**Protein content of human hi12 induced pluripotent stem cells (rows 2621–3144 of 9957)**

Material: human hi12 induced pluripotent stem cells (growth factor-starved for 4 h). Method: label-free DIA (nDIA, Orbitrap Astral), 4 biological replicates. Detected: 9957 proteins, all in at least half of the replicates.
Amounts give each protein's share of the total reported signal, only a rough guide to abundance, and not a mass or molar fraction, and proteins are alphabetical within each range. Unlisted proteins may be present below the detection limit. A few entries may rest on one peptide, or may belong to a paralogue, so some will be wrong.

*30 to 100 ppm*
symbol,protein_name
AARS2,"Alanine--tRNA ligase, mitochondrial"
AASDHPPT,L-aminoadipate-semialdehyde dehydrogenase-phosphopantetheinyl transferase
ABI1,Abl interactor 1
ABI2,Abl interactor 2
ACAA1,"3-ketoacyl-CoA thiolase, peroxisomal"
ACAD8,"Isobutyryl-CoA dehydrogenase, mitochondrial"
ACBD6,Acyl-CoA-binding domain-containing protein 6
ACOX1,Peroxisomal acyl-coenzyme A oxidase 1
AGO1,Protein argonaute-1
AGO2,Protein argonaute-2
AK6,Adenylate kinase isoenzyme 6
AKR7A2,Aflatoxin B1 aldehyde reductase member 2
AKR7L,Aflatoxin B1 aldehyde reductase member 4
AKT1S1,Proline-rich AKT1 substrate 1
ALDH6A1,"Methylmalonate-semialdehyde/malonate-semialdehyde dehydrogenase [acylating], mitochondrial"
ALG2,"Alpha-1,3/1,6-mannosyltransferase ALG2"
ALG8,"Dolichyl pyrophosphate Glc1Man9GlcNAc2 alpha-1,3-glucosyltransferase"
ANKZF1,tRNA endonuclease ANKZF1
ANO10,Anoctamin-10
AP2A2,AP-2 complex subunit alpha-2
AP3S1,AP-3 complex subunit sigma-1
APLP2,Amyloid beta precursor like protein 2
ARAP1,"Arf-GAP with Rho-GAP domain, ANK repeat and PH domain-containing protein 1"
ARFIP2,Arfaptin-2
ARHGAP18,Rho GTPase-activating protein 18
ARHGAP35,Rho GTPase-activating protein 35
ARHGAP8,Rho GTPase-activating protein 8
ARHGEF1,Rho guanine nucleotide exchange factor 1
ARHGEF7,Rho guanine nucleotide exchange factor 7
ARIH2,E3 ubiquitin-protein ligase ARIH2
ARMC10,Armadillo repeat-containing protein 10
ARMC8,Armadillo repeat-containing protein 8
ARMCX3,Armadillo repeat-containing X-linked protein 3
ASCC2,Activating signal cointegrator 1 complex subunit 2
ASCC3,Activating signal cointegrator 1 complex subunit 3
ASF1A,Histone chaperone ASF1A
ATP2B1,Plasma membrane calcium-transporting ATPase 1
ATP6AP2,Renin receptor
ATP6V0C,V-type proton ATPase 16 kDa proteolipid subunit c
AUP1,Lipid droplet-regulating VLDL assembly factor AUP1
BACC1,BPTF-associated chromatin complex component 1
BAIAP2,BAR/IMD domain-containing adapter protein 2
BCAT2,"Branched-chain-amino-acid aminotransferase, mitochondrial"
BID,BH3-interacting domain death agonist
BIRC6,Dual E2 ubiquitin-conjugating enzyme/E3 ubiquitin-protein ligase BIRC6
BPTF,Nucleosome-remodeling factor subunit BPTF
BRK1,Protein BRICK1
BST2,Bone marrow stromal antigen 2
BUB1B,Mitotic checkpoint serine/threonine-protein kinase BUB1 beta
C11orf54,Ester hydrolase C11orf54
C19orf53,Leydig cell tumor 10 kDa protein homolog
C8orf33,UPF0488 protein C8orf33
CAMK2D,Calcium/calmodulin-dependent protein kinase type II subunit delta
CAPN2,Calpain-2 catalytic subunit
CAT,Catalase
CCDC12,Coiled-coil domain-containing protein 12
CCDC25,Coiled-coil domain-containing protein 25
CCDC86,Coiled-coil domain-containing protein 86
CCDC9,Coiled-coil domain-containing protein 9
CD99,CD99 antigen
CDC16,Cell division cycle protein 16 homolog
CDC23,Cell division cycle protein 23 homolog
CDC34,Ubiquitin-conjugating enzyme E2 R1
CDC42SE2,CDC42 small effector protein 2
CDK5,Cyclin-dependent kinase 5
CDKAL1,Threonylcarbamoyladenosine tRNA methylthiotransferase
CERT1,Ceramide transfer protein
CGGBP1,CGG triplet repeat-binding protein 1
CGNL1,Cingulin-like protein 1
CHD1,Chromodomain-helicase-DNA-binding protein 1
CHD1L,Chromodomain-helicase-DNA-binding protein 1-like
CHD7,Chromodomain-helicase-DNA-binding protein 7
CHEK1,Serine/threonine-protein kinase Chk1
CHMP2A,Charged multivesicular body protein 2a
CHMP4A,Charged multivesicular body protein 4a
CHMP7,Charged multivesicular body protein 7
CHRAC1,Chromatin accessibility complex protein 1
CHTF18,Chromosome transmission fidelity protein 18 homolog
CIAO1,Probable cytosolic iron-sulfur protein assembly protein CIAO1
CIAO2B,Cytosolic iron-sulfur assembly component 2B
CIP2A,Protein CIP2A
CISD1,CDGSH iron-sulfur domain-containing protein 1
CKAP2,Cytoskeleton-associated protein 2
CKMT1A,"Creatine kinase U-type, mitochondrial"
CLPP,"ATP-dependent Clp protease proteolytic subunit, mitochondrial"
CLU,Clusterin
CMC2,COX assembly mitochondrial protein 2 homolog
CNOT7,CCR4-NOT transcription complex subunit 7
COASY,Bifunctional coenzyme A synthase
COL18A1,Collagen alpha-1(XVIII) chain
COL6A2,Collagen alpha-2(VI) chain
COPS7A,COP9 signalosome complex subunit 7a
COPS8,COP9 signalosome complex subunit 8
COX17,Cytochrome c oxidase copper chaperone
COX6A1,"Cytochrome c oxidase subunit 6A1, mitochondrial"
COX7A2L,"Cytochrome c oxidase subunit 7A2-like, mitochondrial"
CPPED1,Serine/threonine-protein phosphatase CPPED1
CPT2,"Carnitine O-palmitoyltransferase 2, mitochondrial"
CREB1,Cyclic AMP-responsive element-binding protein 1
CTDP1,RNA polymerase II subunit A C-terminal domain phosphatase
CUL2,Cullin-2
CWC15,Spliceosome-associated protein CWC15 homolog
CWC22,Pre-mRNA-splicing factor CWC22 homolog
CWF19L1,CWF19-like protein 1
CXADR,Coxsackievirus and adenovirus receptor
CYB5R1,NADH-cytochrome b5 reductase 1
CYB5R2,NADH-cytochrome b5 reductase 2
CYSTM1,Cysteine-rich and transmembrane domain-containing protein 1
DBR1,Lariat debranching enzyme
DCAKD,Dephospho-CoA kinase domain-containing protein
DCTN6,Dynactin subunit 6
DDRGK1,DDRGK domain-containing protein 1
DDX24,ATP-dependent RNA helicase DDX24
DDX41,Probable ATP-dependent RNA helicase DDX41
DERL1,Derlin-1
DERL2,Derlin-2
DHRS4,Dehydrogenase/reductase SDR family member 4
DHX37,Probable ATP-dependent RNA helicase DHX37
DHX38,Pre-mRNA-splicing factor ATP-dependent RNA helicase PRP16
DHX8,ATP-dependent RNA helicase DHX8
DIDO1,Death-inducer obliterator 1
DMAP1,DNA methyltransferase 1-associated protein 1
DNAJB6,DnaJ homolog subfamily B member 6
DNAJC19,Mitochondrial import inner membrane translocase subunit TIM14
DPF2,Zinc finger protein ubi-d4
DPH1,2-(3-amino-3-carboxypropyl)histidine synthase subunit 1
DPH5,Diphthine methyl ester synthase
DPP9,Dipeptidyl peptidase 9
DRAP1,Dr1-associated corepressor
DSP,Desmoplakin
EBP,"3-beta-hydroxysteroid-Delta(8),Delta(7)-isomerase"
EDC3,Enhancer of mRNA-decapping protein 3
EEA1,Early endosome antigen 1
EED,Polycomb protein EED
EFL1,Elongation factor-like GTPase 1
EI24,Etoposide-induced protein 2.4 homolog
EIF1AX,"Eukaryotic translation initiation factor 1A, X-chromosomal"
EIF2B5,Translation initiation factor eIF2B subunit epsilon
ELMOD2,ELMO domain-containing protein 2
ELOA,Elongin-A
EMC3,ER membrane protein complex subunit 3
EMC7,Endoplasmic reticulum membrane protein complex subunit 7
EMC8,ER membrane protein complex subunit 8
EOGT,EGF domain-specific O-linked N-acetylglucosamine transferase
EPHA2,Ephrin type-A receptor 2
EPN2,Epsin-2
EPPK1,Epiplakin
ERCC6L,DNA excision repair protein ERCC-6-like
ERMP1,Endoplasmic reticulum metallopeptidase 1
ESF1,ESF1 homolog
EXOC4,Exocyst complex component 4
EXOC6B,Exocyst complex component 6B
EXOSC1,Exosome complex component CSL4
EXOSC2,Exosome complex component RRP4
EXOSC8,Exosome complex component RRP43
EXOSC9,Exosome complex component RRP45
FAF1,FAS-associated factor 1
FAHD1,"Oxaloacetate tautomerase FAHD1, mitochondrial"
FAHD2A,"Oxaloacetate tautomerase FAHD2A, mitochondrial"
FBXL18,F-box/LRR-repeat protein 18
FHOD1,FH1/FH2 domain-containing protein 1
FLVCR1,Choline/ethanolamine transporter FLVCR1
FLYWCH1,FLYWCH-type zinc finger-containing protein 1
FUNDC2,FUN14 domain-containing protein 2
GALNT1,Polypeptide N-acetylgalactosaminyltransferase 1
GBA1,Lysosomal acid glucosylceramidase
GBF1,Golgi-specific brefeldin A-resistance guanine nucleotide exchange factor 1
GGA2,ADP-ribosylation factor-binding protein GGA2
GINS2,DNA replication complex GINS protein PSF2
GINS4,DNA replication complex GINS protein SLD5
GIT1,ARF GTPase-activating protein GIT1
GLB1,Beta-galactosidase
GLDC,"Glycine dehydrogenase (decarboxylating), mitochondrial"
GLRX5,"Glutaredoxin-related protein 5, mitochondrial"
GM2A,Ganglioside GM2 activator
GMPPA,Mannose-1-phosphate guanylyltransferase regulatory subunit alpha
GNA13,Guanine nucleotide-binding protein subunit alpha-13
GNE,Bifunctional UDP-N-acetylglucosamine 2-epimerase/N-acetylmannosamine kinase
GNG5,Guanine nucleotide-binding protein G(I)/G(S)/G(O) subunit gamma-5
GOLM1,Golgi membrane protein 1
GPATCH4,G patch domain-containing protein 4
GPC4,Glypican-4
GPC6,Glypican-6
GPT2,Alanine aminotransferase 2
GSK3A,Glycogen synthase kinase-3 alpha
GTF2A2,Transcription initiation factor IIA subunit 2
GTF2E1,General transcription factor IIE subunit 1
GTF3C1,General transcription factor 3C polypeptide 1
GTF3C2,General transcription factor 3C polypeptide 2
GTF3C5,General transcription factor 3C polypeptide 5
GTPBP10,GTP-binding protein 10
GULP1,PTB domain-containing engulfment adapter protein 1
H1-0,Histone H1.0
HCK,Tyrosine-protein kinase HCK
HDAC6,Protein deacetylase HDAC6
HDHD2,Haloacid dehalogenase-like hydrolase domain-containing protein 2
HEATR3,HEAT repeat-containing protein 3
HECW2,E3 ubiquitin-protein ligase HECW2
HIKESHI,Protein Hikeshi
HMBS,Porphobilinogen deaminase
HPF1,Histone PARylation factor 1
HSD17B7,3-keto-steroid reductase/17-beta-hydroxysteroid dehydrogenase 7
HSPA4L,Heat shock 70 kDa protein 4L
HTATSF1,17S U2 SnRNP complex component HTATSF1
ICAM3,Intercellular adhesion molecule 3
IFT27,Intraflagellar transport protein 27 homolog
INPP5F,Phosphatidylinositide phosphatase SAC2
INTS11,Integrator complex subunit 11
IPO11,Importin-11
IPO8,Importin-8
IRAK4,Interleukin-1 receptor-associated kinase 4
IRF3,Interferon regulatory factor 3
ISCA2,"Iron-sulfur cluster assembly 2 homolog, mitochondrial"
JAM3,Junctional adhesion molecule C
KDM2A,Lysine-specific demethylase 2A
KIF13B,Kinesin-like protein KIF13B
KIF1A,Kinesin-like protein KIF1A
KIF22,Kinesin-like protein KIF22
KIF23,Kinesin-like protein KIF23
KIFBP,KIF-binding protein
KPNA4,Importin subunit alpha-3
L2HGDH,"L-2-hydroxyglutarate dehydrogenase, mitochondrial"
LCMT1,Leucine carboxyl methyltransferase 1
LDLRAP1,Low density lipoprotein receptor adapter protein 1
LEMD2,LEM domain-containing protein 2
LIMS1,LIM and senescent cell antigen-like-containing domain protein 1
LIPA,Lysosomal acid lipase/cholesteryl ester hydrolase
LMAN2L,VIP36-like protein
LYPLAL1,Lysophospholipase-like protein 1
LYRM7,Complex III assembly factor LYRM7
LZTFL1,Leucine zipper transcription factor-like protein 1
MAL2,Protein MAL2
MAN2B1,Lysosomal alpha-mannosidase
MARK2,Serine/threonine-protein kinase MARK2
MAST4,Microtubule-associated serine/threonine-protein kinase 4
MBD3,Methyl-CpG-binding domain protein 3
MCCC2,"Methylcrotonoyl-CoA carboxylase beta chain, mitochondrial"
MDC1,Mediator of DNA damage checkpoint protein 1
MED20,Mediator of RNA polymerase II transcription subunit 20
MED23,Mediator of RNA polymerase II transcription subunit 23
MED24,Mediator of RNA polymerase II transcription subunit 24
MEN1,Menin
MEPCE,7SK snRNA methylphosphate capping enzyme
MEST,Mesoderm-specific transcript homolog protein
METTL16,RNA N(6)-adenosine-methyltransferase METTL16
METTL26,Methyltransferase-like 26
MGME1,Mitochondrial genome maintenance exonuclease 1
MICAL1,[F-actin]-monooxygenase MICAL1
MKKS,Alternative protein MKKS
MLF2,Myeloid leukemia factor 2
MLLT11,Protein AF1q
MORC2,ATPase MORC2
MOXD1,DBH-like monooxygenase protein 1
MPG,DNA-3-methyladenine glycosylase
MPHOSPH10,U3 small nucleolar ribonucleoprotein protein MPP10
MRPL10,Large ribosomal subunit protein uL10m
MRPL28,Large ribosomal subunit protein bL28m
MRPL33,Large ribosomal subunit protein bL33m
MRPL58,Large ribosomal subunit protein mL62
MRPL9,Large ribosomal subunit protein bL9m
MRPS10,Small ribosomal subunit protein uS10m
MRPS25,Small ribosomal subunit protein mS25
MRPS33,Small ribosomal subunit protein mS33
MSTO1,Protein misato homolog 1
MTPAP,"Poly(A) RNA polymerase, mitochondrial"
MYD88,Myeloid differentiation primary response protein MyD88
MYO18A,Unconventional myosin-XVIIIa
MYO6,Unconventional myosin-VI
NAPRT,Nicotinate phosphoribosyltransferase
NARS2,Asparaginyl-tRNA synthetase
NBN,Nibrin
NCK2,Cytoplasmic protein NCK2
NCOA5,Nuclear receptor coactivator 5
NDC1,Nucleoporin NDC1
NDC80,Kinetochore protein NDC80 homolog
NDUFA12,NADH dehydrogenase [ubiquinone] 1 alpha subcomplex subunit 12
NDUFA8,NADH dehydrogenase [ubiquinone] 1 alpha subcomplex subunit 8
NDUFAF3,NADH dehydrogenase [ubiquinone] 1 alpha subcomplex assembly factor 3
NDUFAF4,NADH dehydrogenase [ubiquinone] 1 alpha subcomplex assembly factor 4
NDUFB6,NADH dehydrogenase [ubiquinone] 1 beta subcomplex subunit 6
NECAP2,Adaptin ear-binding coat-associated protein 2
NELFCD,Negative elongation factor C/D
NENF,Neudesin
NKRF,NF-kappa-B-repressing factor
NNT,"NAD(P) transhydrogenase, mitochondrial"
NOC3L,Nucleolar complex protein 3 homolog
NOL9,Polynucleotide 5'-hydroxyl-kinase NOL9
NOP14,Nucleolar protein 14
NOP9,Nucleolar protein 9
NPTN,Neuroplastin
NRM,Nurim
NSA2,Ribosome biogenesis protein NSA2 homolog
NUCB2,Nucleobindin-2
NUDT15,Nucleotide triphosphate diphosphatase NUDT15
NUDT16,U8 snoRNA-decapping enzyme
NUDT16L1,Tudor-interacting repair regulator protein
NUDT4B,Diphosphoinositol polyphosphate phosphohydrolase NUDT4B
NUDT9,"ADP-ribose pyrophosphatase, mitochondrial"
OGFR,Opioid growth factor receptor
ORMDL1,ORM1-like protein 1
OSBPL11,Oxysterol-binding protein-related protein 11
OXCT1,"Succinyl-CoA:3-ketoacid coenzyme A transferase 1, mitochondrial"
PACSIN3,Protein kinase C and casein kinase substrate in neurons protein 3
PALM2AKAP2,PALM2-AKAP2 fusion protein
PARD3,Partitioning defective 3 homolog
PARN,Poly(A)-specific ribonuclease PARN
PARVA,Alpha-parvin
PAXX,Protein PAXX
PBRM1,Protein polybromo-1
PBXIP1,Pre-B-cell leukemia transcription factor-interacting protein 1
PCF11,Pre-mRNA cleavage complex 2 protein Pcf11
PCYT1B,Choline-phosphate cytidylyltransferase B
PDCL3,Phosducin-like protein 3
PDIA5,Protein disulfide-isomerase A5
PDLIM4,PDZ and LIM domain protein 4
PET100,"Protein PET100 homolog, mitochondrial"
PEX14,Peroxisomal membrane protein PEX14
PEX19,Peroxisomal biogenesis factor 19
PGGT1B,Geranylgeranyl transferase type-1 subunit beta
PGM2,Phosphopentomutase
PHF23,PHD finger protein 23
PHIP,PH-interacting protein
PICALM,Phosphatidylinositol-binding clathrin assembly protein
PIK3R4,Phosphoinositide 3-kinase regulatory subunit 4
PIR,Pirin
PITHD1,PITH domain-containing protein 1
PITPNA,Phosphatidylinositol transfer protein alpha isoform
PITRM1,"Presequence protease, mitochondrial"
PKN1,Serine/threonine-protein kinase N1
PLRG1,Pleiotropic regulator 1
PLXNB2,Plexin-B2
PNPLA8,Calcium-independent phospholipase A2-gamma
POLD2,DNA polymerase delta subunit 2
POLD3,DNA polymerase delta subunit 3
POLE3,DNA polymerase epsilon subunit 3
POLR1A,DNA-directed RNA polymerase I subunit RPA1
POLR1B,DNA-directed RNA polymerase I subunit RPA2
POLR2K,"DNA-directed RNA polymerases I, II, and III subunit RPABC4"
POLR3A,DNA-directed RNA polymerase III subunit RPC1
POMP,Proteasome maturation protein
POP1,Ribonucleases P/MRP protein subunit POP1
POP4,Ribonuclease P protein subunit p29
PPAN,Suppressor of SWI4 1 homolog
PPHLN1,Periphilin-1
PPIG,Peptidyl-prolyl cis-trans isomerase G
PPM1A,Protein phosphatase 1A
PPP1R8,Nuclear inhibitor of protein phosphatase 1
PPWD1,Peptidylprolyl isomerase domain and WD repeat-containing protein 1
PRCP,Lysosomal Pro-X carboxypeptidase
PRKCI,Protein kinase C iota type
PRMT3,Protein arginine N-methyltransferase 3
PRP4K,Serine/threonine-protein kinase PRP4 homolog
PRSS8,Prostasin
PSME3IP1,PSME3-interacting protein
PSMG3,Proteasome assembly chaperone 3
PTDSS1,Phosphatidylserine synthase 1
PTGFRN,Prostaglandin F2 receptor negative regulator
PTPN23,Tyrosine-protein phosphatase non-receptor type 23
PUM1,Pumilio homolog 1
PXDN,Peroxidasin homolog
QRICH1,Transcriptional regulator QRICH1
RAB3B,Ras-related protein Rab-3B
RAB43,Ras-related protein Rab-43
RAB8A,Ras-related protein Rab-8A
RAB8B,Ras-related protein Rab-8B
RABL6,Rab-like protein 6
RACGAP1,Rac GTPase-activating protein 1
RAD21,Double-strand-break repair protein rad21 homolog
RAI14,Ankycorbin
RBM12B,RNA-binding protein 12B
RBM22,Pre-mRNA-splicing factor RBM22
RBM26,RNA-binding protein 26
RBMS1,"RNA-binding motif, single-stranded-interacting protein 1"
RCOR3,REST corepressor 3
RDH14,Retinol dehydrogenase 14
REPS1,RalBP1-associated Eps domain-containing protein 1
RFC1,Replication factor C subunit 1
RHOC,Rho-related GTP-binding protein RhoC
RHOG,Rho-related GTP-binding protein RhoG
RHOT1,Mitochondrial Rho GTPase 1
RIMOC1,RAB7A-interacting MON1-CCZ1 complex subunit 1
RIOX1,Ribosomal oxygenase 1
RMI2,RecQ-mediated genome instability protein 2
RNASEH2A,Ribonuclease H2 subunit A
RNF114,E3 ubiquitin-protein ligase RNF114
ROCK1,Rho-associated protein kinase 1
RPE,Ribulose-phosphate 3-epimerase
RPF1,Ribosome production factor 1
RPRD1B,Regulation of nuclear pre-mRNA domain-containing protein 1B
RPRD2,Regulation of nuclear pre-mRNA domain-containing protein 2
RPS19BP1,Active regulator of SIRT1
RRM2B,Ribonucleoside-diphosphate reductase subunit M2 B
RSF1,Remodeling and spacing factor 1
RUFY1,RUN and FYVE domain-containing protein 1
S100A16,Protein S100-A16
SAAL1,Protein SAAL1
SAMHD1,Deoxynucleoside triphosphate triphosphohydrolase SAMHD1
SAP130,Histone deacetylase complex subunit SAP130
SART1,U4/U6.U5 tri-snRNP-associated protein 1
SCAF1,"Splicing factor, arginine/serine-rich 19"
SCAF4,SR-related and CTD-associated factor 4
SCAMP1,Secretory carrier-associated membrane protein 1
SCARB2,Lysosome membrane protein 2
SCPEP1,Retinoid-inducible serine carboxypeptidase
SCYL1,N-terminal kinase-like protein
SCYL2,SCY1-like protein 2
SDAD1,Protein SDA1 homolog
SDF4,45 kDa calcium-binding protein
SEC24A,Protein transport protein Sec24A
SEC24B,Protein transport protein Sec24B
SELENOH,Selenoprotein H
SENP3,Sentrin-specific protease 3
SH3GLB2,Endophilin-B2
SHMT1,"Serine hydroxymethyltransferase, cytosolic"
SIN3A,Paired amphipathic helix protein Sin3a
SKA3,Spindle and kinetochore-associated protein 3
SLC12A2,Solute carrier family 12 member 2
SLC27A4,Long-chain fatty acid transport protein 4
SLC29A1,Equilibrative nucleoside transporter 1
SLC35A2,UDP-galactose translocator
SLC38A5,Sodium-coupled neutral amino acid transporter 5
SLC39A10,Zinc transporter ZIP10
SLX9,Ribosome biogenesis protein SLX9 homolog
SMARCD1,SWI/SNF-related matrix-associated actin-dependent regulator of chromatin subfamily D member 1
SMARCD2,SWI/SNF-related matrix-associated actin-dependent regulator of chromatin subfamily D member 2
SMPD4,Sphingomyelin phosphodiesterase 4
SNTB1,Beta-1-syntrophin
SNTB2,Beta-2-syntrophin
SORL1,Sortilin-related receptor
SORT1,Sortilin
SPAG5,Sperm-associated antigen 5
SPOUT1,28S rRNA (uridine-N(3))-methyltransferase
SPRYD4,SPRY domain-containing protein 4
SQLE,Squalene monooxygenase
SRP19,Signal recognition particle 19 kDa protein
SRPK1,SRSF protein kinase 1
SRPRA,Signal recognition particle receptor subunit alpha
SRXN1,Sulfiredoxin-1
STAG2,Cohesin subunit SA-2
STARD7,"StAR-related lipid transfer protein 7, mitochondrial"
STK39,STE20/SPS1-related proline-alanine-rich protein kinase
STRIP1,Striatin-interacting protein 1
STRN,Striatin
STRN4,Striatin-4
STX6,Syntaxin-6
STXBP3,Syntaxin-binding protein 3
SUPT6H,Transcription elongation factor SPT6
SURF1,Surfeit locus protein 1
SURF6,Surfeit locus protein 6
SYMPK,Symplekin
TAB1,TGF-beta-activated kinase 1 and MAP3K7-binding protein 1
TACC3,Transforming acidic coiled-coil-containing protein 3
TACO1,Translational activator of cytochrome c oxidase 1
TAOK1,Serine/threonine-protein kinase TAO1
TATDN1,Deoxyribonuclease TATDN1
TCEA2,Transcription elongation factor A protein 2
TFB1M,"Dimethyladenosine transferase 1, mitochondrial"
TFB2M,"Dimethyladenosine transferase 2, mitochondrial"
TFCP2,Alpha-globin transcription factor CP2
THOC1,THO complex subunit 1
THYN1,Thymocyte nuclear protein 1
TIGAR,"Fructose-2,6-bisphosphatase TIGAR"
TIMM8A,Mitochondrial import inner membrane translocase subunit Tim8 A
TIPRL,TIP41-like protein
TKFC,Triokinase/FMN cyclase
TLN2,Talin-2
TMBIM6,Bax inhibitor 1
TMEM11,"Transmembrane protein 11, mitochondrial"
TMEM165,Putative divalent cation/proton antiporter TMEM165
TMEM205,Transmembrane protein 205
TMEM65,Transmembrane protein 65
TONSL,Tonsoku-like protein
TRAPPC2L,Trafficking protein particle complex subunit 2-like protein
TRIM21,E3 ubiquitin-protein ligase TRIM21
TRIM24,Transcription intermediary factor 1-alpha
TRIP11,Thyroid receptor-interacting protein 11
TRNT1,"CCA tRNA nucleotidyltransferase 1, mitochondrial"
TSC22D1,TSC22 domain family protein 1
TST,Thiosulfate sulfurtransferase
TTC39C,Tetratricopeptide repeat protein 39C
TTC9C,Tetratricopeptide repeat protein 9C
TUBAL3,Tubulin alpha chain-like 3
TUBGCP2,Gamma-tubulin complex component 2
UBAP2,Ubiquitin-associated protein 2
UBE2B,Ubiquitin-conjugating enzyme E2 B
UBE2D1,Ubiquitin-conjugating enzyme E2 D1
UBE2G1,Ubiquitin-conjugating enzyme E2 G1
UBE2Z,Ubiquitin-conjugating enzyme E2 Z
UBE4A,Ubiquitin conjugation factor E4 A
UBE4B,Ubiquitin conjugation factor E4 B
UBP1,Upstream-binding protein 1
UBR5,E3 ubiquitin-protein ligase UBR5
UHRF1,E3 ubiquitin-protein ligase UHRF1
UNC119B,Protein unc-119 homolog B
URB2,Unhealthy ribosome biogenesis protein 2 homolog
USP4,Ubiquitin carboxyl-terminal hydrolase 4
UTP11,Probable U3 small nucleolar RNA-associated protein 11
UTP15,U3 small nucleolar RNA-associated protein 15 homolog
UTP3,Something about silencing protein 10
UXT,Protein UXT
VAMP8,Vesicle-associated membrane protein 8
VAT1L,Synaptic vesicle membrane protein VAT-1 homolog-like
VCAN,Versican core protein
VIT,Vitrin
VPS25,Vacuolar protein-sorting-associated protein 25
WASF2,Actin-binding protein WASF2
WASL,Actin nucleation-promoting factor WASL
WBP2,WW domain-binding protein 2
WDR26,WD repeat-containing protein 26
WDR4,tRNA (guanine-N(7)-)-methyltransferase non-catalytic subunit WDR4
WDR45B,WD repeat domain phosphoinositide-interacting protein 3
WDR46,WD repeat-containing protein 46
WFIKKN2,"WAP, Kazal, immunoglobulin, Kunitz and NTR domain-containing protein 2"
WFS1,Wolframin
YEATS4,YEATS domain-containing protein 4
YIPF3,Protein YIPF3
YME1L1,ATP-dependent zinc metalloprotease YME1L1
YTHDC1,YTH domain-containing protein 1
ZC3H7B,Zinc finger CCCH domain-containing protein 7B
ZCCHC3,Zinc finger CCHC domain-containing protein 3
ZFR,Zinc finger RNA-binding protein
ZFYVE19,Abscission/NoCut checkpoint regulator
ZMYM2,Zinc finger MYM-type protein 2
ZMYND8,MYND-type zinc finger-containing chromatin reader ZMYND8